**Homo sapiens E3 ubiquitin-protein ligase SMURF2 (SMURF2) [Q9HAU4]**

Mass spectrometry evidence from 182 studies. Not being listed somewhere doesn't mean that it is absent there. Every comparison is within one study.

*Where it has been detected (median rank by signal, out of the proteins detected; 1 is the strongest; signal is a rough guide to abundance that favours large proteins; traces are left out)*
- myotubes — #750 of 4800 (1 study)
- MRC-5 cells (Homo sapiens with Simian adenovirus Y25 with Severe acute respiratory syndrome coronavirus 2) — #1000 of 5900 (1 study)
- TIG-3 cells — #1500 of 6700 (1 study)
- LX-2 cells — #1700 of 7300 (2 studies, 220 to 3100)
- MRC-5 cells — #1400 of 4700 (2 studies, 970 to 1900)
- MFM223 and MDA-MB-231 cells — #1700 of 6900 (1 study)
- RKO cells — #1700 of 5900 (7 studies, 1300 to 2600)
- cancer-associated fibroblasts — #1900 of 6700 (2 studies, 1800 to 2000)
- LM2 cells — #2100 of 7400 (1 study)
- IMR-90 cells — #2300 of 7500 (1 study)
- hepatic stellate cells — #2100 of 6400 (1 study)
- SNU-423 cells — #2200 of 6600 (1 study)
- dental pulp stem cells — #1900 of 4400 (1 study)
- HFFF-TERT fibroblasts (Homo sapiens with human cytomegalovirus) — #2200 of 5800 (1 study)
- EA.hy926 cells — #2700 of 7900 (2 studies, 1900 to 3500)
- meibomian gland carcinoma cells — #2000 of 3800 (1 study)
- HFFF2 cells — #2700 of 6700 (1 study)
- H441 cells — #3000 of 7700 (2 studies, 2800 to 3100)
- hTERT RPE-1 cells — #2900 of 7100 (3 studies, 2400 to 2900)
- mesenchymal stem cells — #2900 of 7200 (2 studies, 1900 to 3900)
- BJ-5ta cells — #2800 of 6400 (1 study)
- OVCAR-8 cells — #2800 of 6300 (2 studies, 2000 to 3600)
- HUVEC-CS cells — #2800 of 5900 (1 study)
- lung microvascular endothelial cells — #2500 of 4600 (1 study)
- kidney tubular epithelial cells — #3600 of 9200 (1 study)
- mesangial cells — #3200 of 6800 (1 study)
- Hep3B2.1-7 cells — #3100 of 6600 (1 study)
- gingival fibroblasts (Homo sapiens with Human alphaherpesvirus 1) — #2800 of 5200 (1 study)
- dermal microvascular endothelial cells — #3100 of 6700 (2 studies, 1800 to 4500)
- D283 Med cells — #3800 of 9600 (1 study)
- SW1990 cells — #3200 of 7000 (1 study)
- liver sinusoidal endothelial cells — #3200 of 6800 (1 study)
- RPE1 cells — #2800 of 5100 (2 studies, 2500 to 3100)
- 1BR3-hTERT cells — #3400 of 7400 (1 study)
- CHME3 cells — #2500 of 3800 (1 study)
- bone marrow mesenchymal stem cells — #3000 of 5500 (2 studies, 2300 to 3800)
- dermal fibroblasts — #3500 of 7100 (2 studies, 2700 to 4200)
- osteoblasts — #3500 of 7100 (1 study)
- MDA-MB-231 cells — #3300 of 6400 (15 studies, middle half 2100 to 3700)
- foreskin fibroblasts — #3600 of 7200 (1 study)
- bronchial epithelial cells (Homo sapiens with Severe acute respiratory syndrome coronavirus 2) — #3100 of 5400 (1 study)
- MDA-MB-468 cells — #4500 of 11000 (1 study)
- U2OS cells — #3500 of 6600 (3 studies, 3400 to 4500)
- ES-2 cells — #3000 of 4800 (1 study)
- Panc 10.05 cells — #3300 of 5500 (1 study)
- HCT116 cells — #3700 of 6700 (15 studies, middle half 3000 to 3800)
- HT-1080 cells — #4100 of 8500 (2 studies, 3600 to 4700)
- OE33 cells — #3400 of 5500 (1 study)
- skin fibroblasts — #3100 of 4500 (3 studies, 2800 to 3200)
- fibroblasts (Homo sapiens with Murine respirovirus) — #3900 of 7300 (1 study)
- MCF7 cells — #4100 of 7800 (3 studies, 4000 to 5100)
- T24 cells — #4200 of 7700 (2 studies, 2100 to 6200)
- 1321N1 cells — #5000 of 11000 (1 study)
- ARPE-19 cells — #4400 of 8300 (1 study)
- UM-UC-3 cells — #3400 of 5200 (1 study)
- HFFF2 cells (Homo sapiens with Human betaherpesvirus 5) — #4000 of 6800 (1 study)
- cultured breast cell line — #4000 of 6900 (1 study)
- H1299 cells — #4200 of 7500 (2 studies, 3400 to 5000)
- HEK293T cells — #4000 of 6900 (4 studies, 280 to 5100)
- fibroblasts — #4200 of 7500 (2 studies, 4000 to 4400)
- cancer cell lines — #4000 of 6600 (1 study)
- MIA PaCa-2 cells — #3800 of 6100 (3 studies, 2100 to 4600)
- DU145 cells — #3900 of 6200 (2 studies, 3600 to 4100)
- brain microvascular endothelial cells — #4000 of 6500 (2 studies, 3600 to 4300)
- HUVEC — #4000 of 6500 (3 studies, 2500 to 5600)
- HFF-1 cells — #4100 of 6500 (2 studies, 2800 to 5400)
- bronchial epithelial cells — #3700 of 5500 (1 study)
- HMC3 cells — #4600 of 8200 (1 study)
- kidney endothelial cells — #4700 of 8500 (1 study)
- A375 cells — #4300 of 7000 (4 studies, 3000 to 4600)
- blood outgrowth endothelial cells — #4700 of 8300 (1 study)
- U-87 MG cells — #4400 of 7400 (1 study)
- HT-29 cells — #4500 of 7500 (1 study)
- SW480 cells — #4800 of 8500 (3 studies, 3500 to 4900)
- luminal progenitor cells — #4000 of 5800 (1 study)
- osteosarcoma cells — #4400 of 7100 (1 study)
- A549 cells (Homo sapiens with Influenza A virus) — #4900 of 8800 (2 studies, 4200 to 5500)
- cardiac endothelial cells — #4800 of 8400 (1 study)
- MAST109 cells — #4900 of 8700 (1 study)
- Huh7 cells — #5000 of 9000 (2 studies, 3100 to 6900)
- lung endothelial cells — #4800 of 8500 (1 study)
- HFFF-TERT fibroblasts (Homo sapiens with Human betaherpesvirus 5) — #4200 of 6200 (1 study)
- PC-3 cells — #4600 of 7500 (4 studies, 4300 to 5400)
- brain endothelial cells — #4900 of 8500 (1 study)
- HEK293 cells — #5300 of 9900 (2 studies, 4800 to 5900)
- A549 cells — #5000 of 8700 (2 studies, 4600 to 5500)
- giant cell tumor of bone cells — #4600 of 7000 (1 study)
- embryoid bodies — #5300 of 9000 (1 study)
- GAMG cells — #4800 of 7400 (1 study)
- SH-SY5Y cells — #5200 of 8700 (3 studies, 5000 to 5300)
- cultured cancer cells — #5100 of 8300 (1 study)
- embryonic stem cells — #5300 of 9000 (1 study)
- aortic endothelial cells — #5300 of 8600 (1 study)
- glioma stem cells — #4800 of 7000 (1 study)
- Mast97 cells — #5400 of 8700 (1 study)
- valve interstitial cells — #5100 of 7600 (1 study)
- SK-MEL-147 cells — #5200 of 8000 (1 study)
- BLM cells — #5200 of 7700 (1 study)
- LS180 cells — #6100 of 11000 (1 study)
- Jurkat cells — #5200 of 7700 (1 study)
- KCNR cells — #5600 of 8700 (1 study)
- PSN1 cells — #5700 of 8900 (1 study)
- PANC-1 cells — #5700 of 8600 (1 study)
- endothelial colony forming cells — #5700 of 8300 (1 study)
- LPS141 cells — #5700 of 8200 (1 study)
- liver endothelial cells — #5800 of 8400 (1 study)
- Merkel cell carcinoma xenograft tumor (Homo sapiens with Mus musculus) — #6600 of 11000 (1 study)
- HaCaT cells — #5800 of 8400 (1 study)
- SNU-C5 cells (Homo sapiens with Escherichia coli) — #6200 of 9100 (1 study)
- SK-MEL-28 cells — #6700 of 11000 (1 study)
- prostate cancer cells — #6700 of 9600 (1 study)

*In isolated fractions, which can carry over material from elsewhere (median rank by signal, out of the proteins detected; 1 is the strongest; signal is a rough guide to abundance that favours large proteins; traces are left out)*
- trophectoderm stem cells, extracellular vesicles — #680 of 2300 (1 study)
- IMR-90 cells, insoluble fraction — #1300 of 7300 (1 study)
- HEK293T cells, extracellular vesicles — #1000 of 4200 (1 study)

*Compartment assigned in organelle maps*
- cytoplasm — MRC-5 cells, fibroblasts
- nucleus — U2OS cells, CFBE41o- cells
- cytosol — NCI-H1975 cells, HFFF2 cells

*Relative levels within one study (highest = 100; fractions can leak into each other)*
- pleura cancer cell lines 100, thyroid cancer cells 23, prostate cancer cell lines 9, biliary tract cancer cell lines 9, down to haematopoietic and lymphoid cancer cell lines 3
- BT-549 cells 100, HCC1954 cells 67, MCF7 cells 56, HCC1937 cells 51, down to HCC70 cells 31
- HCC1143 cells 100, SUM149PT cells 76, HCC38 cells 68, MDA-MB-157 cells 58, down to HCC1419 cells 31
- MDA-MB-231 cells 100, BT-549 cells 61, MDA-MB-453 cells 42, HCC1599 cells 41, down to SUM185PE cells 32
- hepatic stellate cells 100, liver sinusoidal endothelial cells 30
- foreskin fibroblasts 100, embryoid bodies 25, induced pluripotent stem cells 20
- RKO cells 100, HT-29 cells 16, induced pluripotent stem cells 16
- foreskin fibroblasts 100, embryoid bodies 51, embryonic stem cells 43
- MOLT-14 cells 100, MOLT-16 cells 99, MOLT-3 cells 72, ALL-SIL cells 70, down to P30-OHKUBO cells 32
- fractions of trophectoderm stem cells: extracellular vesicles 100, whole 14
- HCT116 cells 100, RPE1 cells 70, U2OS cells 67, HEK293T cells 23
- SW1990 cells 100, Panc 10.05 cells 87, MIA PaCa-2 cells 57, PANC-1 cells 21, down to HPAC cells 1
- astrocytes membranes 100, GIN31 cells membranes 69, GIN8 cells membranes 58
- fractions of MDA-MB-231 cells: small extracellular vesicles 100, blebbisomes 49, motile vesicles 42, large extracellular vesicles 16

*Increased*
- human A1847 ovarian cancer cells | dBET6-resistant vs parental | quantified only in dBET6-resistant (n=4)
- human A375 melanoma cells | BRAF inhibitor-resistant vs sensitive A375 cells | 4.9-fold (n=3)
- extracellular vesicles isolated from human amniotic fluid | term vs second trimester gestation | 2.9-fold (n=6)
- primary normal human bronchial epithelial cells (NHBE) grown in culture | SARS-CoV-2 infection vs mock, both vehicle-treated | 1.9-fold (n=6)
- human HEK293 cells | MFN2-FLAG re-expression vs MFN2 knockout | 1.5-fold (n=5)
- human HEK293T cells | chronic heat stress 39 °C for 4 days vs 37 °C, wild type | 3.9-fold (n=3)
- human HFF-1 foreskin fibroblasts | HCMV infection (72 h) vs mock, in wild-type cells | 1.6-fold (n=4)
- human HFF-1 foreskin fibroblasts | HCMV infection (72 h) vs mock, in ZAP knockout cells | quantified only in KO HCMV 72h (n=4)
- human HT-1080 cells | NCGC-6782 (1 µM, 24 h) vs DMSO | 2.6-fold (n=4)
- human hTERT RPE-1 retinal pigment epithelial cells | ionizing radiation-induced senescence vs proliferating cells | 1.6-fold (n=4)
- H9 human embryonic stem cells differentiating into induced neurons by NGN2 induction | day 1 vs day 0 of neuronal differentiation | 1.5-fold (n=2)
- H9 human embryonic stem cells differentiating into induced neurons by NGN2 induction | day 2 vs day 0 of neuronal differentiation | 1.4-fold (n=2)
- H9 human embryonic stem cells differentiating into induced neurons by NGN2 induction | day 6 vs day 0 of neuronal differentiation | 1.3-fold (n=2)
- H9 human embryonic stem cells differentiating into induced neurons by NGN2 induction | day 8 vs day 0 of neuronal differentiation | 1.6-fold (n=2); this study has 2 more such comparisons
- human iPSC-derived endothelial cells vs human induced pluripotent stem cells | iPSC-derived endothelial cells (day 21) vs undifferentiated iPSCs | quantified only in iEC (n=3)
- human K029A melanoma cells | chronic BRAF-inhibitor resistant vs parental, both DMSO-treated | 2.4-fold (n=3)
- human K029A melanoma cells | pitavastatin plus GGPP vs pitavastatin alone, in BRAF-inhibitor resistant cells | 1.3-fold (n=3)
- human MCF7 breast cancer cells | tamoxifen-resistant (TAMR) cells with 4-hydroxytamoxifen vs parental cells in normal medium | 1.7-fold (n=3)
- human MDA-MB-231 breast cancer cells | PLXNB2 siRNA knockdown vs control siRNA, both as clusters | 2.2-fold (n=3)
- human MDA-MB-231 breast cancer cells | palbociclib (7 days) vs DMSO, serum-free medium for the last 24 h | 1.3-fold (n=3)
- primary human myotubes differentiated in culture from skeletal muscle myoblasts in serum-free medium | IGF1 supplementation vs none, day 10 of differentiation | 1.6-fold (n=4)
- primary human myotubes differentiated in culture from skeletal muscle myoblasts in serum-free medium | day 10 vs day 1 of differentiation, with IGF1 | 2.6-fold (n=4)
- human OCI-Ly8 diffuse large B cell lymphoma cells | EZH2 inhibitor vs DMSO | 1.7-fold (n=4)
- human ReNcell neural stem cells differentiated into neurons | day 8 vs day 0 of neuronal induction, 3D culture | 1.6-fold (n=2)
- human ReNcell neural stem cells differentiated into neurons | day 18 vs day 0 of neuronal induction, 3D culture | 1.7-fold (n=2)
- in vitro differentiated human SGBS adipocytes | 10 µM TBBPA vs DMSO (8 days) | 2.2-fold (n=4)
- in vitro differentiated human SGBS adipocytes | 10 µM TCBPA vs DMSO (8 days) | 1.8-fold (n=4)
- human SU-DHL-6 diffuse large B cell lymphoma cells | DOT1L inhibitor plus EZH2 inhibitor vs DMSO | 1.6-fold (n=4)

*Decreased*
- human 1BR3-hTERT immortalized fibroblasts | 6 Gy irradiation (48 h) vs untreated, in PBRM1 knockout cells | 1.5-fold (n=2)
- human A375 melanoma cells | vemurafenib (24 h) vs untreated | 1.8-fold (n=3)
- human A431 epidermoid carcinoma cells | gefitinib (48 h) vs untreated, both with BCL6 siRNA | 1.4-fold (n=3)
- primary human brain astrocytes cultured from healthy cortical tissue | HIV-1 and SARS-CoV-2 co-infection vs mock | 1.4-fold (n=3)
- primary normal human bronchial epithelial cells (NHBE) grown in culture | DZNep vs vehicle, mock-infected | 2.1-fold (n=6)
- primary normal human bronchial epithelial cells (NHBE) grown in culture | DZNep vs vehicle, SARS-CoV-2 infected | 2.1-fold (n=6)
- normal human dermal fibroblasts cultured in vitro | conversion into adipocyte-like cells vs non-converted fibroblasts | quantified only in Fibroblasts (n=6)
- human HCC827 lung adenocarcinoma cells | gefitinib-resistant HCC827/GR vs parental HCC827 | 2.2-fold (n=3)
- proliferative early-passage human IMR90 lung fibroblasts | DMAG-17 (3 days) vs untreated | 1.5-fold (n=3)
- human induced pluripotent stem cells 201B7 vs human dermal fibroblasts HDF1388 in culture | iPSC 201B7 vs parental dermal fibroblasts | 6.9-fold (n=3)
- immortalized human KM155C25 skeletal muscle satellite cells | differentiation day 1 (24 h) vs proliferating myoblasts (day -1) | 1.4-fold (n=3)
- immortalized human KM155C25 skeletal muscle satellite cells | differentiation day 2 (48 h) vs proliferating myoblasts (day -1) | 1.7-fold (n=3)
- immortalized human KM155C25 skeletal muscle satellite cells | differentiation day 3 (72 h) vs proliferating myoblasts (day -1) | 1.5-fold (n=3)
- human MDA-MB-231 breast cancer cells | actinomycin D (18 h) vs untreated | 1.5-fold (n=5)
- human NCI-H1944 lung adenocarcinoma cells | IFN-γ (48 h) vs no IFN-γ, both with PTP4A1 siRNA | 1.3-fold (n=3)
- human OE33 oesophageal adenocarcinoma cells | radioresistant OE33R vs parental radiosensitive OE33P | 1.8-fold (n=4)
- human PANC-1 pancreatic cancer cells | RMC-7977 (168 h) vs DMSO | 1.6-fold (n=3)
- human PaTu-8902 pancreatic cancer cells | 5 uM brequinar (24 h) vs DMSO | 1.4-fold (n=3)
- human PaTu-8902 pancreatic cancer cells | 500 nM brequinar (7 days) vs DMSO | 1.3-fold (n=3)
- human PaTu-8902 pancreatic cancer cells | 5 uM brequinar (7 days) vs DMSO | 1.6-fold (n=3)
- human PaTu-8988T pancreatic cancer cells | 5 uM brequinar (24 h) vs DMSO | 1.4-fold (n=3)
- human PC3 cells | compound T (48 h) vs DMSO | 1.5-fold (n=3)
- human RKO colorectal cancer cells | miR-497-5p mimic vs negative control mimic | 2-fold (n=3)
- human SH-SY5Y neuroblastoma cells | differentiation for 10 days vs undifferentiated, wild type | 1.7-fold (n=3)

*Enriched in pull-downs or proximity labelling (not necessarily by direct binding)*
- anti-MFN2 immunoprecipitations from human MShef11 embryonic stem cells vs anti-IgG control immunoprecipitations from human MShef11 embryonic stem cells | MFN2 pull-down vs IgG control pull-down, in wild-type cells | quantified only in WT MFN2 IP (n=3)

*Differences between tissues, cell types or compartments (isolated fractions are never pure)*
- Homo sapiens | cancer-associated fibroblasts vs cancer cell lines | 3.4-fold higher (n=3)
- Homo sapiens | fibroblasts vs iPSCs | 5-fold higher (n=3)
- Homo sapiens | foreskin fibroblasts vs H9 embryonic stem cells | 2.2-fold higher (n=3)
- Homo sapiens | hepatic stellate cells vs hepatocytes | quantified only in Stellate cells (n=3)
- extracellular vesicles from human MDA-MB-231 breast cancer cells | MoVes vs small EVs | 2.3-fold lower (n=3)
- Homo sapiens | RKO cells vs iPSCs | 6.4-fold higher (n=3)
- Homo sapiens trophectoderm stem cells | extracellular vesicles vs whole cell lysate | 7.7-fold higher (n=6)

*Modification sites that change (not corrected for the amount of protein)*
- T249 phosphorylation (Q9HAU4): human HaCaT cells | 10% serum (10 min) vs untreated | 8.6-fold higher (n=4)